PF3D7_1038800 – RESA-like protein with PHIST and DnaJ domains in Plasmodium falciparum

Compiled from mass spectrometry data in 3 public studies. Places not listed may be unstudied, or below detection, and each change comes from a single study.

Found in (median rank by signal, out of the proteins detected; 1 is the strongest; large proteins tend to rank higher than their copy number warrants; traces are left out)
* asexual blood stage (Plasmodium falciparum with Homo sapiens)	#2300 of 5900 (1 study)
* cultured cells	#2500 of 3800 (2 studies, 2200 to 2800)
* gametocytes	#3100 of 4700 (1 study)